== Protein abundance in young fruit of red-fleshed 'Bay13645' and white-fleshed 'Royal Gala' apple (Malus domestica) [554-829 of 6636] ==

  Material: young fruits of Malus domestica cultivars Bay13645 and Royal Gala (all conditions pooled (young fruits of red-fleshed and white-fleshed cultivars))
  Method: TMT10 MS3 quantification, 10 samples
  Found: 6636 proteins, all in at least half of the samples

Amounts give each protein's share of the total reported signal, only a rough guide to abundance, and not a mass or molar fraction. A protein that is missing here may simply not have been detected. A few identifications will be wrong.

Symbol	Name	Share (%)
DVH24_016417	Large ribosomal subunit protein uL18 C-terminal eukaryotes domain-containing protein	0.04
DVH24_007180	60S ribosomal protein L34	0.04
DVH24_019140	monodehydroascorbate reductase (NADH)	0.04
DVH24_018745	Biotin carboxylase	0.04
DVH24_013826	UMP-CMP kinase	0.04
DVH24_002124	Subtilisin-like protease fibronectin type-III domain-containing protein	0.04
DVH24_021538	14-3-3 domain-containing protein	0.039
DVH24_038309	Calcium uniporter protein	0.039
DVH24_033008	Tubulin beta chain	0.039
DVH24_032013	Lipoyl-binding domain-containing protein	0.039
DVH24_009030	Peptidase A1 domain-containing protein	0.039
DVH24_022010	DNA replication licensing factor MCM6	0.039
DVH24_019141	Uncharacterized protein	0.039
DVH24_014509	Serine hydroxymethyltransferase	0.039
DVH24_021712	Enoyl reductase (ER) domain-containing protein	0.039
DVH24_007610	Dynamin-related protein 1C	0.039
DVH24_014450	Kinesin motor domain-containing protein	0.039
DVH24_022913	S1 motif domain-containing protein	0.039
DVH24_032816	UDP-glucuronate decarboxylase	0.039
DVH24_007433	glutamine--tRNA ligase	0.039
DVH24_036920	W2 domain-containing protein	0.039
DVH24_003884	assimilatory sulfite reductase (ferredoxin)	0.039
DVH24_003660	Proton pump-interactor 1	0.039
DVH24_027886	4-hydroxyphenylpyruvate dioxygenase	0.038
DVH24_041993	Gfo/Idh/MocA-like oxidoreductase N-terminal domain-containing protein	0.038
DVH24_013009	Histidine kinase/HSP90-like ATPase domain-containing protein	0.038
DVH24_041521	Glutaredoxin-dependent peroxiredoxin	0.038
DVH24_035103	Tubulin alpha chain	0.038
DVH24_030175	ADP-ribosylation factor-like protein 8A	0.038
DVH24_041359	Sucrose synthase	0.038
DVH24_037338	Proteasome endopeptidase complex	0.038
DVH24_033585	14-3-3 domain-containing protein	0.038
DVH24_022389	Importin N-terminal domain-containing protein	0.038
DVH24_041047	HORMA domain-containing protein	0.038
DVH24_019102	Glutaredoxin-dependent peroxiredoxin	0.038
DVH24_035629	RRM domain-containing protein	0.037
RBCS	Ribulose bisphosphate carboxylase small subunit, chloroplastic	0.037
DVH24_015138	Eukaryotic translation initiation factor 3 subunit A	0.037
mdpgip1	Polygalacturonase-inhibiting protein	0.037
DVH24_038953	Superoxide dismutase	0.037
DVH24_016183	Large ribosomal subunit protein uL6 N-terminal domain-containing protein	0.037
DVH24_013674	Cytochrome P450 77A3	0.037
DVH24_024187	mannose-1-phosphate guanylyltransferase	0.037
psbC	Photosystem II CP43 reaction center protein	0.037
DVH24_017626	40S ribosomal protein S12	0.037
DVH24_028520	Ribosomal protein L32e	0.037
DVH24_038972	NAD-dependent epimerase/dehydratase domain-containing protein	0.037
DVH24_027551	Acetyltransferase component of pyruvate dehydrogenase complex	0.037
DVH24_041626	Peptidyl-prolyl cis-trans isomerase	0.037
DVH24_016971	VOC domain-containing protein	0.037
DVH24_028160	WRKY domain-containing protein	0.037
DVH24_041075	peptidylprolyl isomerase	0.037
DVH24_023040	Delta-1-pyrroline-5-carboxylate synthase	0.037
DVH24_028696	S-(hydroxymethyl)glutathione dehydrogenase	0.037
DVH24_029540	Methylthioribose-1-phosphate isomerase	0.037
DVH24_024486	superoxide dismutase	0.037
DVH24_020368	protein-serine/threonine phosphatase	0.037
DVH24_004378	NADP-dependent oxidoreductase domain-containing protein	0.036
SbeI	1,4-alpha-glucan branching enzyme	0.036
DVH24_031693	Elongation factor Tu	0.036
DVH24_036519	protein disulfide-isomerase	0.036
DVH24_000704	Glutathione reductase	0.036
DVH24_025046	Importin N-terminal domain-containing protein	0.036
DVH24_016492	Thioredoxin domain-containing protein	0.036
DVH24_011043	Proteasome subunit alpha type	0.036
DVH24_009162	dihydropyrimidine dehydrogenase (NADP(+))	0.036
DVH24_021119	Uncharacterized protein	0.036
DVH24_000329	Ribosomal eL28/Mak16 domain-containing protein	0.036
DVH24_020703	Subtilisin-like protease	0.036
DVH24_006680	ATP synthase subunit O, mitochondrial	0.036
DVH24_018143	RNA helicase	0.036
DVH24_041957	Leucine-rich repeat-containing N-terminal plant-type domain-containing protein	0.036
DVH24_015041	Peptidase A1 domain-containing protein	0.036
DVH24_014388	inositol-phosphate phosphatase	0.036
DVH24_002149	HP domain-containing protein	0.036
DVH24_019733	glutamate synthase (ferredoxin)	0.036
DVH24_040217	RNA helicase	0.036
DVH24_018505	Naringenin,2-oxoglutarate 3-dioxygenase	0.036
DVH24_005917	Protein disulfide-isomerase	0.035
DVH24_009272	TOG domain-containing protein	0.035
DVH24_042343	phenylalanine--tRNA ligase	0.035
DVH24_024821	WRKY domain-containing protein	0.035
DVH24_035347	GST N-terminal domain-containing protein	0.035
DVH24_013409	acylaminoacyl-peptidase	0.035
DVH24_034308	S-methyl-5-thioribose kinase	0.035
DVH24_024899	CS domain-containing protein	0.035
DVH24_011731	glucan endo-1,3-beta-D-glucosidase	0.035
DVH24_012412	Peptidase S9 prolyl oligopeptidase catalytic domain-containing protein	0.035
DVH24_025247	proline--tRNA ligase	0.035
DVH24_033174	non-specific serine/threonine protein kinase	0.035
A0A1C8M582	Glyoxylate/succinic semialdehyde reductase 1	0.035
DVH24_019999	Translation initiation factor IF-2, mitochondrial	0.035
DVH24_025488	Uncharacterized protein	0.035
DVH24_029461	Uncharacterized protein	0.035
DVH24_007046	AP-1 complex subunit gamma	0.035
DVH24_000813	F-box domain-containing protein	0.035
DVH24_008031	Glutathione peroxidase	0.035
DVH24_030435	Uncharacterized protein	0.035
RLP1	Leucine-rich repeat receptor-like protein	0.035
DVH24_025278	ATP citrate synthase	0.034
DVH24_012859	Glucose-6-phosphate isomerase	0.034
DVH24_038074	formate--tetrahydrofolate ligase	0.034
DVH24_031815	peroxidase	0.034
DVH24_041161	eRF1 domain-containing protein	0.034
DVH24_018496	Ferredoxin--NADP reductase, chloroplastic	0.034
DVH24_012711	Ferredoxin-like protein	0.034
DVH24_041650	RanBD1 domain-containing protein	0.034
DVH24_020418	Signal peptidase complex subunit 2	0.034
DVH24_016219	Citrate synthase	0.034
DVH24_016947	Peptidase A1 domain-containing protein	0.034
DVH24_013657	HMA domain-containing protein	0.034
DVH24_016138	carotenoid 9,10-dioxygenase	0.034
DVH24_024678	valine--tRNA ligase	0.034
DVH24_026133	Xyloglucan endotransglucosylase/hydrolase	0.034
DVH24_020474	Aminopeptidase	0.034
DVH24_015336	NAD-dependent epimerase/dehydratase domain-containing protein	0.033
DVH24_004890	FAD-binding PCMH-type domain-containing protein	0.033
DVH24_034843	Peptidase A1 domain-containing protein	0.033
DVH24_030729	Carbohydrate-binding-like fold protein	0.033
DVH24_016281	Glucosylceramidase	0.033
DVH24_031839	Protein kinase domain-containing protein	0.033
DVH24_012008	Aldehyde dehydrogenase domain-containing protein	0.033
DVH24_026886	DJ-1/PfpI domain-containing protein	0.033
DVH24_005563	Uncharacterized protein	0.033
DVH24_011897	Peptidase A1 domain-containing protein	0.033
DVH24_014603	Remorin C-terminal domain-containing protein	0.033
DVH24_001226	Ribosomal protein L15	0.033
DVH24_040191	Protein kinase domain-containing protein	0.033
DVH24_005123	Actin	0.033
DVH24_038036	Bifunctional inhibitor/plant lipid transfer protein/seed storage helical domain-containing protein	0.033
DVH24_031552	V-type proton ATPase subunit C	0.033
DVH24_014079	transketolase	0.033
DVH24_000679	SH3 domain-containing protein	0.033
DVH24_028537	peptidylprolyl isomerase	0.033
DVH24_014790	Thioredoxin domain-containing protein	0.033
DVH24_017771	MBD domain-containing protein	0.033
DVH24_040211	superoxide dismutase	0.033
DVH24_035573	Pectin acetylesterase	0.032
DVH24_005947	Protein transport protein Sec61 subunit beta	0.032
DVH24_027251	CS domain-containing protein	0.032
DVH24_023522	Tr-type G domain-containing protein	0.032
DVH24_036514	Calreticulin	0.032
DVH24_038911	Cell division cycle protein 48 homolog	0.032
DVH24_002547	NADP-dependent oxidoreductase domain-containing protein	0.032
DVH24_040820	threonine--tRNA ligase	0.032
DVH24_031135	Nudix hydrolase domain-containing protein	0.032
DVH24_040255	Eukaryotic translation initiation factor 3 subunit I	0.032
DVH24_038383	Malonyl-CoA:ACP transacylase (MAT) domain-containing protein	0.032
DVH24_026143	Branched-chain-amino-acid aminotransferase	0.032
DVH24_012944	Thioredoxin domain-containing protein	0.032
DVH24_040849	Enoyl reductase (ER) domain-containing protein	0.032
DVH24_002605	Peptidase S9 prolyl oligopeptidase catalytic domain-containing protein	0.032
DVH24_014001	nucleoside-diphosphate kinase	0.032
DVH24_006008	L-ascorbate peroxidase	0.032
DVH24_005289	Uncharacterized protein	0.032
DVH24_037995	RuBisCO large subunit-binding protein subunit beta, chloroplastic	0.032
DVH24_040042	PCI domain-containing protein	0.032
DVH24_015869	Peptidase A1 domain-containing protein	0.032
DVH24_040328	IBB domain-containing protein	0.031
DVH24_018916	Lysine--tRNA ligase	0.031
DVH24_013298	Photosystem I reaction center subunit II, chloroplastic	0.031
DVH24_006089	methylmalonate-semialdehyde dehydrogenase (CoA acylating)	0.031
DVH24_020275	Allene oxide synthase	0.031
DVH24_000672	Protein kinase domain-containing protein	0.031
DVH24_025061	VHS domain-containing protein	0.031
DVH24_017571	ACT domain-containing protein	0.031
DVH24_018076	Uncharacterized protein	0.031
DVH24_015078	DUF538 domain-containing protein	0.031
DVH24_012024	Uncharacterized protein	0.031
DVH24_032682	Uncharacterized protein	0.03
PhR4	Phenylpropene reductase 4	0.03
NADP-ME3	Malic enzyme	0.03
GBSSIb	Starch synthase, chloroplastic/amyloplastic	0.03
DVH24_018996	glucan endo-1,3-beta-D-glucosidase	0.03
GABA-T1	Gamma-aminobutyrate transaminase 1	0.03
DVH24_012283	Gamma-glutamylcyclotransferase AIG2-like domain-containing protein	0.03
DVH24_031548	alpha-mannosidase	0.03
DVH24_029437	Uncharacterized protein	0.03
DVH24_031692	Uncharacterized protein	0.03
DVH24_024250	Ribosomal protein L35A	0.03
DVH24_020476	Aminopeptidase	0.03
DVH24_002490	Dynamin-related protein 3A	0.03
DVH24_012041	UTP-monosaccharide-1-phosphate uridylyltransferase	0.03
DVH24_036308	peroxidase	0.03
DVH24_012331	La protein 1	0.03
DVH24_018461	Vacuolar protein sorting-associated protein 35	0.03
DVH24_022701	Small ribosomal subunit protein uS10 domain-containing protein	0.03
DVH24_031459	Major facilitator superfamily (MFS) profile domain-containing protein	0.03
DVH24_022730	BAG domain-containing protein	0.03
DVH24_035702	Arf-GAP domain-containing protein	0.03
DVH24_000809	Methanethiol oxidase	0.03
DVH24_009042	Phosphatase PP2A regulatory subunit A/Splicing factor 3B subunit 1-like HEAT repeat domain-containing protein	0.03
DVH24_025066	Inositol-tetrakisphosphate 1-kinase	0.029
DVH24_009110	ATP synthase subunit beta	0.029
DVH24_031787	Formate dehydrogenase, mitochondrial	0.029
DVH24_017072	16 kDa subunit of oxygen evolving system of photosystem II	0.029
atp4	ATP synthase protein MI25	0.029
DVH24_029525	Cysteine proteinase	0.029
DVH24_000360	Protein ROOT HAIR DEFECTIVE 3 homolog	0.029
DVH24_037986	Glucosidase 2 subunit beta	0.029
DVH24_027444	40S ribosomal protein S30	0.029
DVH24_008233	Long-chain-fatty-acid--CoA ligase	0.029
DVH24_008248	Nucleoside diphosphate kinase	0.029
DVH24_016899	fumarylacetoacetase	0.029
DVH24_025053	Major facilitator superfamily (MFS) profile domain-containing protein	0.029
DVH24_037724	Uncharacterized protein	0.029
DVH24_033964	inositol-3-phosphate synthase	0.029
DVH24_036727	Nop domain-containing protein	0.029
DVH24_036530	IBB domain-containing protein	0.029
DVH24_015678	EF-hand domain-containing protein	0.029
DVH24_024772	procollagen-proline 4-dioxygenase	0.029
DVH24_041206	S-adenosylmethionine synthase	0.029
DVH24_041087	Pyruvate dehydrogenase E1 component subunit beta	0.028
DVH24_034180	Adenosylhomocysteinase	0.028
DVH24_000305	Complex III subunit II	0.028
DVH24_039188	Strictosidine synthase conserved region domain-containing protein	0.028
DVH24_028159	Dienelactone hydrolase domain-containing protein	0.028
DVH24_012304	Uncharacterized protein	0.028
LOX5a	Lipoxygenase	0.028
DVH24_023692	COBRA-like protein	0.028
DVH24_004143	Uncharacterized protein	0.028
DVH24_023596	Cytochrome P450	0.028
DVH24_008227	Pectate lyase superfamily protein domain-containing protein	0.028
DVH24_017576	Mitochondrial proton/calcium exchanger protein	0.028
DVH24_026029	Proteasome subunit beta	0.028
DVH24_020806	Profilin-3	0.028
DVH24_041054	Bifunctional inhibitor/plant lipid transfer protein/seed storage helical domain-containing protein	0.028
DVH24_027091	WPP domain-containing protein	0.028
DVH24_029644	Phosphoserine aminotransferase	0.028
DVH24_004651	Adenosine kinase	0.028
DVH24_009828	Exocyst complex component Sec10	0.028
DVH24_000368	Uncharacterized protein	0.027
DVH24_020675	Cysteine protease	0.027
DVH24_002663	Co-chaperone protein p23	0.027
TL1	Thaumatin-like protein 1a	0.027
DVH24_018261	Peroxiredoxin Q, chloroplastic	0.027
DVH24_022757	Enoyl reductase (ER) domain-containing protein	0.027
DVH24_017584	WW domain-containing protein	0.027
DVH24_003599	NADPH-protochlorophyllide oxidoreductase	0.027
DVH24_001289	Hydroxymethylglutaryl-CoA synthase	0.027
DVH24_001548	NAD(P)-binding domain-containing protein	0.027
DVH24_038331	Eukaryotic translation initiation factor 2 subunit beta	0.027
DVH24_026072	C2 domain-containing protein	0.027
DVH24_017296	Uncharacterized protein	0.027
DVH24_016171	Leucine-rich repeat-containing N-terminal plant-type domain-containing protein	0.027
DVH24_000415	threonine synthase	0.027
DVH24_037108	Starch synthase catalytic domain-containing protein	0.027
DVH24_025696	Pyruvate kinase	0.027
DVH24_026637	fructose-bisphosphatase	0.027
FK	fructokinase	0.027
DVH24_039261	Phospho-2-dehydro-3-deoxyheptonate aldolase	0.027
DVH24_040295	Aspartate-semialdehyde dehydrogenase	0.027
DVH24_023175	Uncharacterized protein	0.027
DVH24_023937	Adenosine kinase	0.027
DVH24_022787	peptide-methionine (S)-S-oxide reductase	0.027
DVH24_016471	Fibronectin type III-like domain-containing protein	0.027
DVH24_003666	Uncharacterized protein	0.027
DVH24_031754	isocitrate dehydrogenase (NADP(+))	0.026
DVH24_013183	RRM domain-containing protein	0.026
DVH24_010721	Splicing factor YJU2	0.026
DVH24_036643	mevalonate kinase	0.026
DVH24_008948	RRM domain-containing protein	0.026
DVH24_036901	Eukaryotic translation initiation factor 3 subunit B	0.026
DVH24_013014	Uncharacterized protein	0.026
DVH24_002804	Glutathione peroxidase	0.026
DVH24_028016	Uncharacterized protein	0.026
DVH24_008653	RRM domain-containing protein	0.026
DVH24_018521	GDP-mannose 4,6-dehydratase	0.026
DVH24_019950	Plectin/eS10 N-terminal domain-containing protein	0.026
DVH24_017844	Histone H2A	0.026
DVH24_040766	Tetratricopeptide repeat protein 38	0.026
DVH24_004950	Eukaryotic translation initiation factor 3 subunit E	0.026
DVH24_003537	Ubiquitin carboxyl-terminal hydrolase	0.026
DVH24_019080	FAD-binding FR-type domain-containing protein	0.026
DVH24_009230	L-ascorbate oxidase homolog	0.026
DVH24_009233	Transcription factor Pur-alpha 1	0.026